## SPCS1 Signal peptidase complex subunit 1 in Homo sapiens (entries 1 to 254 of 508)

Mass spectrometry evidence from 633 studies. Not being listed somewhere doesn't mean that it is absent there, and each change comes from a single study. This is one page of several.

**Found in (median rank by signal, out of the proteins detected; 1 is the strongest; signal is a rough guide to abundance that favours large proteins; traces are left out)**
microglia | rank 340 of 7200 (1 study)
glioblastoma primary cells | rank 230 of 3200 (1 study)
cholangiocytes | rank 360 of 7500 (1 study)
amniotic fluid cells | rank 230 of 2700 (1 study)
SK-N-BE(2)-C cells | rank 350 of 4700 (1 study)
sperm | rank 430 of 5000 (5 studies, 310 to 1100)
neural stem cells | rank 610 of 8400 (2 studies, 370 to 850)
U2OS cells | rank 570 of 6500 (6 studies, 120 to 3600)
skin organoid epidermis | rank 710 of 7100 (1 study)
SupT1 cells | rank 420 of 2300 (1 study)
CuFi-5 cells | rank 590 of 3700 (1 study)
mature monocyte-derived dendritic cells (Homo sapiens with human herpesvirus 1) | rank 600 of 3800 (1 study)
monocyte-derived mature dendritic cells (Homo sapiens with Human alphaherpesvirus 1) | rank 640 of 3900 (1 study)
AGS cells | rank 740 of 5300 (3 studies, 420 to 2400)
mature monocyte-derived dendritic cells (Homo sapiens with human herpesvirus 2) | rank 640 of 3800 (1 study)
monocyte-derived mature dendritic cells (Homo sapiens with Human alphaherpesvirus 2) | rank 650 of 3900 (1 study)
monocyte-derived mature dendritic cells | rank 670 of 3900 (1 study)
HMy2.C1R cells | rank 960 of 7700 (1 study)
iPSC-derived midbrain dopaminergic neurons | rank 900 of 6800 (2 studies, 270 to 1500)
blastocyst | rank 870 of 5800 (1 study)
mature monocyte-derived dendritic cells | rank 710 of 3800 (1 study)
AC16 cells | rank 940 of 6500 (2 studies, 600 to 1300)
Huh7 cells (Homo sapiens with Severe acute respiratory syndrome coronavirus 2) | rank 1000 of 7600 (1 study)
BEAS-2B cells | rank 600 of 2500 (1 study)
LP-1 cells | rank 1100 of 8100 (1 study)
OPM-2 cells | rank 1100 of 8100 (1 study)
keratinocytes | rank 780 of 4000 (3 studies, 650 to 2400)
Huh7 cells | rank 1100 of 7400 (9 studies, middle half 840 to 1800)
CD4+ CAR-T cells | rank 900 of 5100 (1 study)
BT40 cells | rank 860 of 4600 (1 study)
MKN45 cells | rank 630 of 2400 (1 study)
IMR-32 cells | rank 720 of 3200 (1 study)
OMM2.5 cells | rank 750 of 3400 (1 study)
2-cell embryo | rank 1000 of 6100 (1 study)
MOLM-13 cells | rank 1100 of 6600 (2 studies, 150 to 2000)
Calu-3 cells | rank 1200 of 7400 (2 studies, 490 to 1900)
umbilical vein endothelial cells | rank 1000 of 5600 (4 studies, 510 to 4500)
EA.hy926 cells | rank 1200 of 7900 (2 studies, 490 to 2000)
germinal vesicle oocytes | rank 1100 of 6000 (1 study)
bone marrow plasma cells | rank 980 of 4900 (2 studies, 79 to 1900)
HGEK-16 gingival keratinocytes (Homo sapiens with Aggregatibacter actinomycetemcomitans) | rank 810 of 3300 (1 study)
NCI-H929 cells | rank 1300 of 8500 (1 study)
iPSC-derived cardiomyocytes | rank 1100 of 6500 (3 studies, 210 to 2200)
A375R cells | rank 1100 of 5600 (1 study)
HGEK-16 gingival keratinocytes (Homo sapiens with Aggregatibacter aphrophilus with Aggregatibacter actinomycetemcomitans) | rank 820 of 3300 (1 study)
RPMI-8226 cells | rank 1000 of 4900 (3 studies, 220 to 2800)
CD8+ T cell clones | rank 770 of 2800 (1 study)
colorectal tumor | rank 1200 of 7000 (2 studies, 1000 to 1400)
293T cells (Homo sapiens with Severe acute respiratory syndrome coronavirus 2) | rank 1300 of 7600 (1 study)
OVCAR-8 cells | rank 690 of 2300 (1 study)
bile duct | rank 990 of 4600 (1 study)
ERα-CALUX cells | rank 1000 of 4700 (1 study)
differentiated neural progenitor cells | rank 1100 of 5900 (1 study)
451Lu cells | rank 940 of 4000 (1 study)
Calu-3 cells (Homo sapiens with Severe acute respiratory syndrome coronavirus 2) | rank 1300 of 7500 (2 studies, 720 to 1900)
CD4+ T cells | rank 1300 of 7700 (2 studies, 1300 to 1400)
alveolar type 2 epithelial cells | rank 780 of 2600 (1 study)
colon organoids | rank 1300 of 7500 (1 study)
HFF-1 cells | rank 1300 of 7200 (2 studies, 680 to 2000)
HFE145 cells | rank 770 of 2400 (1 study)
KGN cells | rank 1000 of 4100 (3 studies, 1000 to 2000)
monocyte-derived macrophages | rank 1200 of 5800 (5 studies, 690 to 2100)
LX-2 cells | rank 1400 of 7300 (2 studies, 1200 to 1500)
hepatocyte spheroids | rank 910 of 3200 (1 study)
neural progenitor cells | rank 1400 of 7500 (2 studies, 920 to 1900)
low-density neutrophils | rank 930 of 3200 (1 study)
RH36 cells | rank 1100 of 4300 (1 study)
pancreas | rank 850 of 2600 (5 studies, 460 to 990)
lung tumor | rank 1300 of 5700 (4 studies, 850 to 3300)
HGEK-16 gingival keratinocytes | rank 930 of 3100 (1 study)
HT-1080 cells | rank 1200 of 5000 (3 studies, 540 to 2700)
HT-29 cells | rank 1400 of 6400 (4 studies, 310 to 2100)
HGEK-16 gingival keratinocytes (Homo sapiens with Aggregatibacter aphrophilus) | rank 980 of 3300 (1 study)
CD8+ CAR-T cells | rank 1400 of 6400 (1 study)
SW480 cells | rank 1500 of 7900 (5 studies, 520 to 4900)
A431 cells | rank 1400 of 6200 (2 studies, 1200 to 1500)
prostate cancer cells | rank 1600 of 8400 (2 studies)
lentoid bodies | rank 1600 of 8700 (1 study)
NUGC-4 cells | rank 850 of 2300 (1 study)
liver metastasis | rank 1500 of 7000 (1 study)
SNU-387 cells | rank 1400 of 6300 (2 studies, 1000 to 1800)
intermediate monocytes | rank 1100 of 4100 (1 study)
MCF10A cells | rank 1500 of 7300 (4 studies, 440 to 2700)
HSMM-C3 cells | rank 1100 of 4100 (1 study)
mesenchymal stem cells | rank 980 of 3000 (2 studies, 450 to 1500)
OMM2.3 cells | rank 1000 of 3300 (1 study)
NCI-H292 cells | rank 1400 of 6000 (1 study)
nasal mucosa | rank 550 of 860 (1 study)
HepG2 cells | rank 1500 of 6700 (15 studies, middle half 1200 to 1900)
intracellular in epithelial cells (Pseudomonas aeruginosa with Homo sapiens) | rank 1200 of 4200 (1 study)
hepatic stellate cells | rank 1500 of 6400 (1 study)
PSN1 cells | rank 1800 of 8900 (1 study)
3D bone model | rank 1100 of 3300 (1 study)
iPSC-derived astrocytes | rank 1600 of 6900 (2 studies, 1300 to 1800)
iPSC-derived microglia | rank 1300 of 4500 (2 studies, 1200 to 1400)
THP-1 cells (Homo sapiens with Mycobacterium marinum) | rank 1100 of 3100 (1 study)
diffuse intrinsic pontine glioma cells | rank 990 of 2600 (1 study)
glioblastoma stem cells | rank 960 of 2500 (1 study)
fibroblasts | rank 1300 of 4600 (3 studies, 870 to 2200)
K562 cells | rank 1600 of 6900 (15 studies, middle half 1100 to 2200)
H1299 cells | rank 1700 of 7500 (2 studies, 1300 to 2200)
THP-1 cells | rank 1400 of 5100 (9 studies, middle half 1100 to 2500)
proximal tubular epithelial cells | rank 1600 of 6400 (1 study)
primary hepatocytes | rank 1500 of 5400 (2 studies, 1200 to 1800)
Jurkat cells | rank 1600 of 5900 (6 studies, 710 to 4500)
LM3 cells | rank 1500 of 5300 (1 study)
SW1463 cells | rank 1900 of 8600 (1 study)
colon cancer cells | rank 1600 of 6100 (1 study)
WI-38 cells | rank 1000 of 2500 (1 study)
cultured cancer cells | rank 1900 of 8300 (1 study)
293T cells | rank 1500 of 5400 (2 studies, 1200 to 1900)
LNCaP cells | rank 1700 of 6300 (3 studies, 960 to 4600)
transplanted colon organoids | rank 1400 of 4700 (1 study)
MM.1S cells | rank 1700 of 6400 (6 studies, 630 to 5700)
Merkel cell carcinoma xenograft tumor (Homo sapiens with Mus musculus) | rank 2200 of 11000 (1 study)
HPAF-II cells | rank 1100 of 2700 (1 study)
Ramos cells | rank 1800 of 6700 (2 studies, 750 to 2800)
22Rv1 cells | rank 1600 of 5200 (5 studies, 900 to 3500)
pancreatic tumor | rank 1500 of 5100 (4 studies, 1000 to 2600)
pancreatic ductal adenocarcinoma xenograft (Homo sapiens with Mus musculus) | rank 1100 of 2800 (1 study)
SH-SY5Y cells | rank 1900 of 7500 (7 studies, 1000 to 5600)
cerebral organoids | rank 1700 of 6100 (4 studies, 1200 to 3100)
HMC3 cells | rank 2000 of 8100 (2 studies, 740 to 3200)
HFF-1 cells (Homo sapiens with Human betaherpesvirus 5) | rank 1600 of 5100 (1 study)
dermal lymphatic endothelial cells | rank 1500 of 4600 (1 study)
AML blasts | rank 1600 of 5000 (1 study)
Huh7 xenograft tumor (Homo sapiens with Mus musculus) | rank 1500 of 4400 (1 study)
induced regulatory T cells | rank 1300 of 3500 (1 study)
dermal fibroblasts | rank 1500 of 4200 (6 studies, 470 to 1600)
T cells | rank 1500 of 4200 (6 studies, 940 to 2500)
activated CD4+ T cells | rank 1300 of 3400 (1 study)
pancreatic ductal adenocarcinoma cells | rank 860 of 1400 (1 study)
MKN cells | rank 1100 of 2200 (1 study)
SF188 cells | rank 1200 of 2800 (1 study)
macrophages | rank 1400 of 3900 (1 study)
placenta barrier model | rank 1900 of 7000 (1 study)
lung | rank 1800 of 5800 (3 studies, 1200 to 3500)
iPSC-derived dopaminergic neurons | rank 2200 of 8800 (1 study)
HaCaT cells | rank 2100 of 8400 (3 studies, 420 to 4200)
MelJuso cells | rank 1400 of 3400 (1 study)
HLE-B3 cells | rank 1600 of 4600 (1 study)
CD34+ bone marrow cells | rank 1500 of 4100 (1 study)
iPSC-derived neurons | rank 2000 of 7500 (4 studies, 970 to 4400)
Expi293F cells | rank 1400 of 3400 (1 study)
HCT116 cells | rank 1900 of 6300 (17 studies, middle half 1800 to 2800)
HUVEC-CS cells | rank 1800 of 5900 (1 study)
monocytes | rank 1300 of 3000 (1 study)
hepatocytes | rank 1700 of 4800 (4 studies, 1100 to 2000)
liver | rank 1700 of 4900 (15 studies, middle half 1300 to 2300)
IMR-90 cells | rank 2100 of 7500 (1 study)
LS1034 cells | rank 2100 of 7900 (1 study)
exocrine pancreas parenchyma | rank 1200 of 2500 (1 study)
HBEC3-KT cells | rank 1700 of 4600 (1 study)
kidney organoids | rank 1600 of 4200 (1 study)
olfactory neuroepithelial cells | rank 1300 of 2900 (1 study)
monocyte-derived dendritic cells | rank 1100 of 2100 (1 study)
MRC-5 cells | rank 1500 of 3500 (1 study)
NB4 cells | rank 1700 of 4900 (2 studies, 1000 to 2400)
iPSC-derived macrophages | rank 1500 of 3700 (3 studies, 1200 to 1800)
HEK293 cells | rank 2000 of 6700 (24 studies, middle half 1500 to 3100)
THP-1 macrophages | rank 1700 of 4800 (6 studies, 710 to 2500)
HepAD38 cells | rank 1700 of 4400 (1 study)
colon mucosa | rank 1500 of 3700 (2 studies, 1100 to 2000)
MCF7 cells | rank 1700 of 4500 (14 studies, middle half 1200 to 1800)
HPDE cells | rank 1300 of 2500 (1 study)
A549-ACE2 cells (Homo sapiens with Severe acute respiratory syndrome-related coronavirus) | rank 1900 of 5700 (1 study)
bone marrow mesenchymal stromal cells | rank 1900 of 5800 (1 study)
HEK293T cells | rank 1900 of 5800 (24 studies, middle half 1300 to 2400)
DLD-1 cells | rank 2200 of 7800 (4 studies, 980 to 3100)
valve interstitial cells | rank 2200 of 7600 (1 study)
MO3.13 cells | rank 1300 of 2400 (2 studies, 1100 to 1400)
coronary artery smooth muscle cells | rank 1500 of 3600 (2 studies, 1300 to 1800)
1321N1 cells | rank 2700 of 11000 (1 study)
colon | rank 1800 of 4800 (2 studies, 1700 to 1900)
Ishikawa cells | rank 1600 of 3900 (1 study)
MDA-MB-231 cells | rank 2100 of 6300 (12 studies, middle half 1800 to 2800)
induced pluripotent stem cells | rank 2300 of 8000 (8 studies, middle half 2000 to 4200)
MDA-MB-468 cells | rank 2100 of 6700 (3 studies, 1700 to 3300)
ACH-3P cells | rank 1300 of 2600 (1 study)
amnion | rank 1200 of 2100 (1 study)
SK-MEL-28 cells | rank 2800 of 11000 (1 study)
gingival fibroblasts (Homo sapiens with Human alphaherpesvirus 1) | rank 1900 of 5200 (1 study)
RPTEC/TERT1 cells | rank 1700 of 4000 (1 study)
Hs 578T cells | rank 2000 of 5800 (1 study)
cultured adipocytes | rank 2100 of 6000 (1 study)
A1847 cells | rank 1800 of 4400 (1 study)
RCC4 cells | rank 2100 of 6300 (1 study)
HEK293A cells | rank 1800 of 4400 (1 study)
cytotrophoblast progenitor cells | rank 1500 of 2900 (1 study)
PNT1A cells | rank 2000 of 5300 (1 study)
induced neurons | rank 2500 of 8100 (2 studies, 2400 to 2500)
peripheral blood leukemia cells | rank 2100 of 5600 (3 studies, 1700 to 2500)
neutrophils | rank 1600 of 3200 (3 studies, 660 to 1800)
DKFZ-BT66 cells | rank 2100 of 5700 (1 study)
regulatory T cells | rank 1500 of 3100 (1 study)
SK-BR-3 cells | rank 1900 of 4500 (2 studies, 1300 to 2400)
myoblasts (Homo sapiens with Zika virus) | rank 1600 of 3300 (1 study)
trophectoderm-like cells | rank 2600 of 8600 (1 study)
Caco-2 cells | rank 2200 of 5900 (2 studies, 1500 to 2900)
colon goblet cells | rank 2300 of 6800 (1 study)
iPSC-derived cardiac cells | rank 2400 of 6800 (1 study)
H4 cells | rank 2000 of 5100 (1 study)
patient-derived tumoroids | rank 2300 of 6600 (1 study)
testis | rank 2200 of 5700 (1 study)
NUGC cells | rank 1400 of 2200 (1 study)
PC-3 cells | rank 2300 of 6400 (5 studies, 670 to 4000)
mammary xenograft tumor (Homo sapiens with Mus musculus) | rank 2600 of 8100 (1 study)
ARPE-19 cells | rank 2600 of 8300 (1 study)
liver sinusoidal endothelial cells | rank 2400 of 6800 (1 study)
brain microvascular endothelial cells | rank 2000 of 4900 (5 studies, 1300 to 2500)
memory T cells | rank 2100 of 5500 (1 study)
platelets | rank 1700 of 3500 (3 studies, 980 to 1900)
HL-60 cells | rank 2200 of 5500 (4 studies, 140 to 3800)
granulosa cells | rank 1700 of 3400 (3 studies, 1300 to 1800)
Caco-2 cells (Homo sapiens with Severe acute respiratory syndrome coronavirus 2) | rank 2200 of 5900 (2 studies, 1600 to 2900)
head and neck squamous cell carcinoma tumor | rank 2800 of 9200 (1 study)
embryonic stem cells | rank 2500 of 7200 (5 studies, 400 to 6000)
pancreatic stroma | rank 1300 of 2000 (1 study)
peripheral blood AML blasts | rank 2200 of 5500 (1 study)
hTERT RPE-1 cells | rank 1800 of 3800 (1 study)
ascending colon | rank 1400 of 2300 (1 study)
foreskin fibroblasts | rank 1800 of 3900 (2 studies, 1300 to 2400)
A549 cells (Homo sapiens with Severe acute respiratory syndrome coronavirus 2) | rank 1700 of 3200 (2 studies, 1200 to 2200)
synovial fibroblasts | rank 2300 of 6000 (1 study)
LS180 cells | rank 3100 of 11000 (1 study)
A375 cells | rank 2300 of 6100 (11 studies, middle half 1400 to 3600)
skin mast cells | rank 1600 of 2900 (1 study)
myoblasts | rank 1700 of 3400 (1 study)
esophagus | rank 1300 of 1900 (1 study)
SaOS-2 cells | rank 2500 of 7000 (1 study)
SKOV3-IP1 cells | rank 2400 of 6300 (1 study)
Mono-Mac-6 cells | rank 2400 of 6000 (1 study)
T-REx-293 cells | rank 2200 of 5200 (1 study)
A549-ACE2 cells (Homo sapiens with Severe acute respiratory syndrome coronavirus 2) | rank 2300 of 5700 (3 studies, 1700 to 4400)
prostate cancer organoids | rank 2600 of 7100 (1 study)
left ventricle | rank 2400 of 6200 (3 studies, 2300 to 2900)
A549 cells | rank 2400 of 6200 (16 studies, middle half 1500 to 3100)
adipose tissue mast cells | rank 1700 of 3000 (1 study)
conventional CD4+ T cells | rank 1700 of 3000 (1 study)
ovarian tumor | rank 2600 of 6800 (2 studies, 1900 to 3300)
thoracic aorta | rank 2600 of 6800 (1 study)
patient-derived glioblastoma cells | rank 2000 of 4100 (1 study)
colon submucosa/wall | rank 1700 of 3000 (1 study)
JJN-3 cells | rank 2900 of 8400 (1 study)
gastric cancer cell lines | rank 2800 of 7500 (1 study)
PLB-985 cells | rank 2500 of 5900 (1 study)
GAMG cells | rank 2700 of 7000 (2 studies, 1400 to 4000)
podocytes | rank 1700 of 2900 (1 study)
cardiac fibroblasts | rank 1600 of 2400 (1 study)
U251 cells | rank 2600 of 6600 (2 studies, 1600 to 3600)
skin fibroblasts | rank 2200 of 4500 (5 studies, 1000 to 5400)
breast | rank 2300 of 5000 (2 studies, 1100 to 3500)
HAP1 cells | rank 2700 of 7100 (9 studies, middle half 1700 to 3700)
hTERT-BJ-5ta fibroblasts | rank 1600 of 2300 (1 study)